PE O-20:3_22:6

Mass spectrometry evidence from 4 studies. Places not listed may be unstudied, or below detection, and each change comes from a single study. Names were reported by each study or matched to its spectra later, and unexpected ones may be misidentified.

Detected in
- adrenal gland (Mus musculus) — 1 study
- brain (Mus musculus) — 1 study
- brown adipose tissue (Mus musculus) — 1 study
- ear skin (Mus musculus) — 1 study
- kidney (Mus musculus) — 1 study
- liver (Mus musculus) — 1 study
- skeletal muscle (Mus musculus) — 1 study
- small intestine (Mus musculus) — 1 study
- retina (Mus musculus) — 1 study
- lung airways (Mus musculus) — 1 study

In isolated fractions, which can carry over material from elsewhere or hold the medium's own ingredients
- heart, mitochondria (Mus musculus) — 1 study

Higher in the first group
- Fads2 knockout vs wild type [brain of 8-10 week old male C57BL/6J mice]: 3.4× (n=3)